== Liver hydrophilic metabolites (negative ion mode) of cynomolgus macaques on a high-fat high-sugar diet versus chow ==

Aged male cynomolgus macaques were switched from standard chow to a high-fat high-sugar diet containing cholesterol for about 15 months and became prediabetic, with lipid droplets in the liver. Their livers were compared with those of chow-fed healthy animals by targeted LC-MS/MS of hydrophilic metabolites in negative ion mode.

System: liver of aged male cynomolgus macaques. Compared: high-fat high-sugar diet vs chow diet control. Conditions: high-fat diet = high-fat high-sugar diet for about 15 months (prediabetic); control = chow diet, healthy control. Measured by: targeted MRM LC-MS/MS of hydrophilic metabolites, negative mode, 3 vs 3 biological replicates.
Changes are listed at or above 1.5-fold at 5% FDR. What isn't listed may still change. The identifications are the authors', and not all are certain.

Of 231 compounds compared, 1 was higher and 3 lower in “high-fat diet” than in “control”.

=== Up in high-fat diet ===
- Tetradecanedioic acid | 6.1-fold, 3/3 agree

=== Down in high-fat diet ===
- 5-HEPE | 6.5-fold, 3/3 agree
- 18-HETE or 17-HETE | 2.9-fold, 3/3 agree
- Taurine | 2.6-fold, 3/3 agree

Taurine, used by the liver to conjugate bile acids, is lower on the diet, as are the eicosapentaenoic acid-derived 5-HEPE and an arachidonic acid-derived hydroxy fatty acid, which may partly reflect the fatty acid content of the two diets. Tetradecanedioic acid, a dicarboxylic acid formed by omega-oxidation of fatty acids, is higher.